## gnb3b – Gnb3 protein in Danio rerio

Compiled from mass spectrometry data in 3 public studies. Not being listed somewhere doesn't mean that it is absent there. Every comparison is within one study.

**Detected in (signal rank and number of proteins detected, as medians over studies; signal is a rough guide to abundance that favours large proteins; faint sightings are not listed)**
eye	rank 110 of 1700 (2 studies, 98 to 120)
embryo	rank 290 of 1500 (1 study)

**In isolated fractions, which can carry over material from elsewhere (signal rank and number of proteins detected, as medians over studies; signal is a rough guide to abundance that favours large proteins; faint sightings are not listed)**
retina photoreceptors, outer segments	rank 19 of 1000 (1 study)

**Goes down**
bbs1 knockout vs wild type, in whole eyes of adult zebrafish: 6.9x (n=4)